**Proteins in heavy polysome gradient fractions from DMSO-treated human HEK293 cells [1-227 of 2270]**

Human HEK293 cells treated with DMSO vehicle were lysed and separated on a sucrose gradient. Fractions 11–20, which hold mRNAs carrying many ribosomes (heavy polysomes), were pooled and their proteins precipitated for label-free analysis. This fraction is the untreated reference for studying collided ribosomes in deeper parts of the gradient.

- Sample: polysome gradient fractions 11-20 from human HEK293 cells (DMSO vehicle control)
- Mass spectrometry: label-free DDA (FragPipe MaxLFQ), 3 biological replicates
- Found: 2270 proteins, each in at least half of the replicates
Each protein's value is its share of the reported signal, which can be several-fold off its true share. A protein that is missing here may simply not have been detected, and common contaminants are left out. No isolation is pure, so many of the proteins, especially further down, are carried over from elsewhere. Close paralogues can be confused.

rank,symbol,protein name,share (%),seen in
1,RPL4,Large ribosomal subunit protein uL4,5.1,3/3
2,RPL19,Large ribosomal subunit protein eL19,4.5,3/3
3,RPS3,Small ribosomal subunit protein uS3,3.7,3/3
4,RPL3,Large ribosomal subunit protein uL3,2.6,3/3
5,RPS8,Small ribosomal subunit protein eS8,2.4,3/3
6,RPL23A,Large ribosomal subunit protein uL23,2.1,3/3
7,RPL27A,Large ribosomal subunit protein uL15,2.1,3/3
8,RPLP0,Large ribosomal subunit protein uL10,1.8,3/3
9,RPS4X,"Small ribosomal subunit protein eS4, X isoform",1.8,3/3
10,RPL8,Large ribosomal subunit protein uL2,1.8,3/3
11,RPS2,Small ribosomal subunit protein uS5,1.8,3/3
12,RPL13A,Large ribosomal subunit protein uL13,1.7,3/3
13,HSPA1A,Heat shock 70 kDa protein 1A,1.6,3/3
14,RPS14,Small ribosomal subunit protein uS11,1.4,3/3
15,RPL11,Large ribosomal subunit protein uL5,1.3,3/3
16,RPL22,Large ribosomal subunit protein eL22,1.3,3/3
17,RPL12,Large ribosomal subunit protein uL11,1.1,3/3
18,RPSA,Small ribosomal subunit protein uS2,1.1,3/3
19,RPS6,Small ribosomal subunit protein eS6,1,3/3
20,RPS3A,Small ribosomal subunit protein eS1,1,3/3
21,RPL6,Large ribosomal subunit protein eL6,1,3/3
22,RPL5,Large ribosomal subunit protein uL18,0.97,3/3
23,RPL13,Large ribosomal subunit protein eL13,0.97,3/3
24,RPL7,Large ribosomal subunit protein uL30,0.9,3/3
25,RPL18,Large ribosomal subunit protein eL18,0.88,3/3
26,TUBA1C,Tubulin alpha-1C chain,0.87,3/3
27,RPL7A,Large ribosomal subunit protein eL8,0.83,3/3
28,RPL24,Large ribosomal subunit protein eL24,0.81,3/3
29,RPL14,Large ribosomal subunit protein eL14,0.8,3/3
30,RPL35A,Large ribosomal subunit protein eL33,0.78,3/3
31,RPS20,Small ribosomal subunit protein uS10,0.76,3/3
32,RPL15,Large ribosomal subunit protein eL15,0.75,3/3
33,RPLP2,Large ribosomal subunit protein P2,0.74,3/3
34,RPS27A,Ubiquitin-ribosomal protein eS31 fusion protein,0.66,3/3
35,RPS27,Small ribosomal subunit protein eS27,0.64,3/3
36,RPL21,Large ribosomal subunit protein eL21,0.64,3/3
37,RPL10,Large ribosomal subunit protein uL16,0.61,3/3
38,RPL23,Large ribosomal subunit protein uL14,0.59,3/3
39,TUBB,Tubulin beta chain,0.57,3/3
40,RPS11,Small ribosomal subunit protein uS17,0.55,3/3
41,RPS12,Small ribosomal subunit protein eS12,0.51,3/3
42,RACK1,Small ribosomal subunit protein RACK1,0.49,3/3
43,HNRNPM,Heterogeneous nuclear ribonucleoprotein M,0.49,3/3
44,PHB1,Prohibitin 1,0.46,3/3
45,RPL10A,Large ribosomal subunit protein uL1,0.45,3/3
46,RPS7,Small ribosomal subunit protein eS7,0.43,3/3
47,RPS16,Small ribosomal subunit protein uS9,0.43,3/3
48,PELP1,"Proline-, glutamic acid- and leucine-rich protein 1",0.43,3/3
49,RPS5,Small ribosomal subunit protein uS7,0.4,3/3
50,RPS9,Small ribosomal subunit protein uS4,0.4,3/3
51,RPS23,Small ribosomal subunit protein uS12,0.39,3/3
52,ATAD3A,ATPase family AAA domain-containing protein 3A,0.39,3/3
53,RPL26,Large ribosomal subunit protein uL24,0.39,3/3
54,RPS21,Small ribosomal subunit protein eS21,0.37,3/3
55,RPL17,Large ribosomal subunit protein uL22,0.36,3/3
56,RPL18A,Large ribosomal subunit protein eL20,0.33,3/3
57,RPL31,Large ribosomal subunit protein eL31,0.33,3/3
58,RPL9,Large ribosomal subunit protein uL6,0.32,3/3
59,RPS15A,Small ribosomal subunit protein uS8,0.29,3/3
60,PHB2,Prohibitin-2,0.28,3/3
61,HNRNPC,Heterogeneous nuclear ribonucleoproteins C1/C2,0.28,3/3
62,EEF1A1,Elongation factor 1-alpha 1,0.27,3/3
63,RPS10,Small ribosomal subunit protein eS10,0.25,3/3
64,DDX5,Probable ATP-dependent RNA helicase DDX5,0.24,3/3
65,MTPAP,"Poly(A) RNA polymerase, mitochondrial",0.24,3/3
66,RPL34,Large ribosomal subunit protein eL34,0.23,3/3
67,RPS24,Small ribosomal subunit protein eS24,0.23,3/3
68,RSL1D1,Ribosomal L1 domain-containing protein 1,0.23,3/3
69,RPL28,Large ribosomal subunit protein eL28,0.23,3/3
70,SMN1,Survival motor neuron protein,0.21,3/3
71,RPL27,Large ribosomal subunit protein eL27,0.21,3/3
72,PRKDC,DNA-dependent protein kinase catalytic subunit,0.2,3/3
73,SLC25A5,ADP/ATP translocase 2,0.2,3/3
74,RPL37A,Large ribosomal subunit protein eL43,0.19,3/3
75,DDX21,Nucleolar RNA helicase 2,0.19,3/3
76,RPS27L,Ribosomal protein eS27-like,0.19,3/3
77,RPL38,Large ribosomal subunit protein eL38,0.18,3/3
78,SLC25A6,ADP/ATP translocase 3,0.18,3/3
79,PABPC4,Polyadenylate-binding protein 4,0.17,3/3
80,RPLP1,Large ribosomal subunit protein P1,0.17,3/3
81,FAU,Ubiquitin-like FUBI-ribosomal protein eS30 fusion protein,0.17,3/3
82,RPS19,Small ribosomal subunit protein eS19,0.17,3/3
83,SLC25A3,Solute carrier family 25 member 3,0.16,3/3
84,RPS18,Small ribosomal subunit protein uS13,0.16,3/3
85,GTPBP4,GTP-binding protein 4,0.16,3/3
86,VIM,Vimentin,0.16,3/3
87,HNRNPU,Heterogeneous nuclear ribonucleoprotein U,0.16,3/3
88,EPRS1,Bifunctional glutamate/proline--tRNA ligase,0.15,3/3
89,RPL29,Large ribosomal subunit protein eL29,0.15,3/3
90,RPL32,Large ribosomal subunit protein eL32,0.15,3/3
91,PABPC1,Polyadenylate-binding protein 1,0.14,3/3
92,IRS4,Insulin receptor substrate 4,0.14,3/3
93,HSPA8,Heat shock cognate 71 kDa protein,0.14,3/3
94,RPS17,Small ribosomal subunit protein eS17,0.13,3/3
95,RPS25,Small ribosomal subunit protein eS25,0.13,3/3
96,LARP7,La-related protein 7,0.13,3/3
97,CLINT1,Clathrin interactor 1,0.13,3/3
98,HNRNPUL1,Heterogeneous nuclear ribonucleoprotein U-like protein 1,0.12,3/3
99,ACTB,"Actin, cytoplasmic 1",0.12,3/3
100,EIF3B,Eukaryotic translation initiation factor 3 subunit B,0.12,3/3
101,HSPA9,"Stress-70 protein, mitochondrial",0.12,3/3
102,RRBP1,Ribosome-binding protein 1,0.12,3/3
103,TRAPPC8,Trafficking protein particle complex subunit 8,0.11,2/3
104,NUMA1,Nuclear mitotic apparatus protein 1,0.11,3/3
105,RPS28,Small ribosomal subunit protein eS28,0.11,3/3
106,TUBA4A,Tubulin alpha-4A chain,0.11,3/3
107,ERLIN2,Erlin-2,0.1,3/3
108,PDXDC1,Pyridoxal-dependent decarboxylase domain-containing protein 1,0.1,3/3
109,RPL30,Large ribosomal subunit protein eL30,0.1,3/3
110,ARCN1,Coatomer subunit delta,0.099,3/3
111,IGF2BP1,Insulin-like growth factor 2 mRNA-binding protein 1,0.098,3/3
112,SRRM2,Serine/arginine repetitive matrix protein 2,0.098,3/3
113,GYG1,Glycogenin-1,0.096,3/3
114,LARP1,La-related protein 1,0.094,3/3
115,ZCCHC3,Zinc finger CCHC domain-containing protein 3,0.093,3/3
116,RBM8A,RNA-binding protein 8A,0.093,3/3
117,PTBP1,Polypyrimidine tract-binding protein 1,0.092,3/3
118,TUBB4B,Tubulin beta-4B chain,0.092,3/3
119,PNN,Pinin,0.092,3/3
120,CAD,Multifunctional protein CAD,0.09,3/3
121,TUBB4A,Tubulin beta-4A chain,0.089,3/3
122,GAPDH,Glyceraldehyde-3-phosphate dehydrogenase,0.088,3/3
123,RPS15,Small ribosomal subunit protein uS19,0.086,3/3
124,IARS1,"Isoleucine--tRNA ligase, cytoplasmic",0.086,3/3
125,RNPS1,RNA-binding protein with serine-rich domain 1,0.085,3/3
126,MSH6,DNA mismatch repair protein Msh6,0.084,3/3
127,TECR,Very-long-chain enoyl-CoA reductase,0.083,3/3
128,HP1BP3,Heterochromatin protein 1-binding protein 3,0.083,3/3
129,YBX1,Y-box-binding protein 1,0.082,3/3
130,SERBP1,SERPINE1 mRNA-binding protein 1,0.082,3/3
131,MATR3,Matrin-3,0.079,3/3
132,GEMIN4,Gem-associated protein 4,0.078,3/3
133,TIMM50,Mitochondrial import inner membrane translocase subunit TIM50,0.078,3/3
134,CAND1,Cullin-associated NEDD8-dissociated protein 1,0.076,3/3
135,FAM120A,Constitutive coactivator of PPAR-gamma-like protein 1,0.076,3/3
136,RPL36,Large ribosomal subunit protein eL36,0.076,3/3
137,RARS1,"Arginine--tRNA ligase, cytoplasmic",0.076,3/3
138,THRAP3,Thyroid hormone receptor-associated protein 3,0.075,3/3
139,KRT18,"Keratin, type I cytoskeletal 18",0.075,3/3
140,NCL,Nucleolin,0.074,3/3
141,EIF4A3,Eukaryotic initiation factor 4A-III,0.074,3/3
142,ZNF326,DBIRD complex subunit ZNF326,0.073,3/3
143,SNRNP70,U1 small nuclear ribonucleoprotein 70 kDa,0.073,3/3
144,IMMT,MICOS complex subunit MIC60,0.071,3/3
145,KARS1,Lysine--tRNA ligase,0.071,3/3
146,GNL3,Guanine nucleotide-binding protein-like 3,0.07,3/3
147,SF3B1,Splicing factor 3B subunit 1,0.069,3/3
148,PARP1,Poly [ADP-ribose] polymerase 1,0.069,3/3
149,LARS1,"Leucine--tRNA ligase, cytoplasmic",0.068,3/3
150,MRPL13,Large ribosomal subunit protein uL13m,0.066,2/3
151,ENO1,Alpha-enolase,0.066,3/3
152,COPA,Coatomer subunit alpha,0.066,3/3
153,NCAPD2,Condensin complex subunit 1,0.066,3/3
154,EIF3A,Eukaryotic translation initiation factor 3 subunit A,0.065,3/3
155,AP3D1,AP-3 complex subunit delta-1,0.065,3/3
156,UPF1,Regulator of nonsense transcripts 1,0.065,3/3
157,PCM1,Pericentriolar material 1 protein,0.064,3/3
158,MAP7D1,MAP7 domain-containing protein 1,0.064,3/3
159,ATAD3B,ATPase family AAA domain-containing protein 3B,0.064,3/3
160,NUP107,Nuclear pore complex protein Nup107,0.063,3/3
161,MYBBP1A,Myb-binding protein 1A,0.062,3/3
162,H1-10,Histone H1.10,0.062,3/3
163,DDX20,Probable ATP-dependent RNA helicase DDX20,0.061,3/3
164,ZNF512,Zinc finger protein 512,0.061,3/3
165,PGAM5,"Serine/threonine-protein phosphatase PGAM5, mitochondrial",0.061,3/3
166,IGF2BP3,Insulin-like growth factor 2 mRNA-binding protein 3,0.06,3/3
167,PRPF6,Pre-mRNA-processing factor 6,0.06,3/3
168,MRPL45,Large ribosomal subunit protein mL45,0.06,3/3
169,ATP5F1A,"ATP synthase F(1) complex subunit alpha, mitochondrial",0.06,3/3
170,MRPL4,Large ribosomal subunit protein uL4m,0.06,3/3
171,SENP3,Sentrin-specific protease 3,0.059,3/3
172,HNRNPH1,Heterogeneous nuclear ribonucleoprotein H,0.059,3/3
173,NONO,Non-POU domain-containing octamer-binding protein,0.059,3/3
174,HSP90AB1,Heat shock protein HSP 90-beta,0.059,3/3
175,ASCC1,Activating signal cointegrator 1 complex subunit 1,0.059,3/3
176,SCAF1,"Splicing factor, arginine/serine-rich 19",0.058,3/3
177,MYO1D,Unconventional myosin-Id,0.058,3/3
178,HSPD1,"60 kDa heat shock protein, mitochondrial",0.058,3/3
179,MAGED1,Melanoma-associated antigen D1,0.058,3/3
180,MCM6,DNA replication licensing factor MCM6,0.058,3/3
181,RPS13,Small ribosomal subunit protein uS15,0.058,3/3
182,EIF2B4,Translation initiation factor eIF2B subunit delta,0.057,3/3
183,HSPA5,Endoplasmic reticulum chaperone BiP,0.057,3/3
184,RPL35,Large ribosomal subunit protein uL29,0.057,3/3
185,ATP6V1B2,"V-type proton ATPase subunit B, brain isoform",0.057,3/3
186,RBM34,RNA-binding protein 34,0.056,3/3
187,SNRNP200,U5 small nuclear ribonucleoprotein 200 kDa helicase,0.056,3/3
188,FLOT1,Flotillin-1,0.056,3/3
189,ILF3,Interleukin enhancer-binding factor 3,0.054,3/3
190,GPATCH4,G patch domain-containing protein 4,0.054,3/3
191,HNRNPA0,Heterogeneous nuclear ribonucleoprotein A0,0.054,3/3
192,CDK1,Cyclin-dependent kinase 1,0.054,3/3
193,NSA2,Ribosome biogenesis protein NSA2 homolog,0.054,3/3
194,PDS5A,Sister chromatid cohesion protein PDS5 homolog A,0.054,3/3
195,LYAR,Cell growth-regulating nucleolar protein,0.053,3/3
196,RPS29,Small ribosomal subunit protein uS14,0.052,3/3
197,AIMP1,Aminoacyl tRNA synthase complex-interacting multifunctional protein 1,0.051,3/3
198,EIF4A1,Eukaryotic initiation factor 4A-I,0.051,3/3
199,SRSF4,Serine/arginine-rich splicing factor 4,0.05,3/3
200,ACIN1,Apoptotic chromatin condensation inducer in the nucleus,0.05,3/3
201,H2AC4,Histone H2A type 1-B/E,0.05,3/3
202,PHGDH,D-3-phosphoglycerate dehydrogenase,0.049,3/3
203,STAU1,Double-stranded RNA-binding protein Staufen homolog 1,0.049,3/3
204,STOML2,"Stomatin-like protein 2, mitochondrial",0.049,3/3
205,MAP1S,Microtubule-associated protein 1S,0.048,3/3
206,RBM28,RNA-binding protein 28,0.048,3/3
207,YBX3,Y-box-binding protein 3,0.048,3/3
208,NUP214,Nuclear pore complex protein Nup214,0.048,3/3
209,SRRM1,Serine/arginine repetitive matrix protein 1,0.047,3/3
210,GCN1,Stalled ribosome sensor GCN1,0.047,3/3
211,AIMP2,Aminoacyl tRNA synthase complex-interacting multifunctional protein 2,0.047,3/3
212,REPIN1,DNA-binding protein REPIN1,0.047,3/3
213,MARS1,"Methionine--tRNA ligase, cytoplasmic",0.046,3/3
214,COPB2,Coatomer subunit beta',0.046,3/3
215,MDN1,Midasin,0.046,3/3
216,RRP1B,Ribosomal RNA processing protein 1 homolog B,0.046,3/3
217,MED12,Mediator of RNA polymerase II transcription subunit 12,0.046,3/3
218,RPL36A,Large ribosomal subunit protein eL42,0.045,3/3
219,DDX17,Probable ATP-dependent RNA helicase DDX17,0.045,3/3
220,H2BC5,Histone H2B type 1-D,0.045,3/3
221,MRPS12,Small ribosomal subunit protein uS12m,0.044,3/3
222,RBM15,RNA-binding protein 15,0.044,3/3
223,SMARCC1,SWI/SNF complex subunit SMARCC1,0.044,3/3
224,MTA2,Metastasis-associated protein MTA2,0.043,3/3
225,RBM14,RNA-binding protein 14,0.043,3/3
226,PSMD3,26S proteasome non-ATPase regulatory subunit 3,0.043,3/3
227,MRPL2,Large ribosomal subunit protein uL2m,0.043,3/3

Ribosomal proteins make up nearly all of the highest-ranked entries, consistent with a polysome fraction. Nuclear RNA-binding proteins such as HNRNPM also sediment here, probably as large ribonucleoprotein particles, so the fraction is not pure ribosomes.